Dnajb14 – DnaJ homolog subfamily B member 14, Rattus norvegicus

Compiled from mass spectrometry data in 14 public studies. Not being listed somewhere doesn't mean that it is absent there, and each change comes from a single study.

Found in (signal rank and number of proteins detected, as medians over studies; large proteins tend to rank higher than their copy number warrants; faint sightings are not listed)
• spinal cord — no. 810 of 6700 (2 studies, 330 to 1300)
• hippocampus — no. 2700 of 8000 (3 studies, 2600 to 4400)
• frontal cortex — no. 3000 of 6700 (1 study)
• R28 cells — no. 2600 of 4200 (1 study)
• INS-1 cells — no. 3200 of 5000 (1 study)
• neurointermediate lobe of pituitary — no. 4000 of 7400 (2 studies, 3400 to 4700)
• kidney tubules — no. 4100 of 5900 (1 study)
• INS-1E cells — no. 7000 of 10000 (1 study)

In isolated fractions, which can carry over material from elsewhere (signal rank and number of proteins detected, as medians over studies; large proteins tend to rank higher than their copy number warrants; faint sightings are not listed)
• L6 myoblasts, membranes — no. 1300 of 6200 (1 study)

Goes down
• cultured cortical neurons of rat; Staufen2 knockdown vs control shRNA: 1.8-fold (n=4)
• membrane-enriched fraction of rat L6 myoblast cell line differentiated into myotubes; 7-day myotubes vs undifferentiated myoblasts: 1.9-fold (n=3)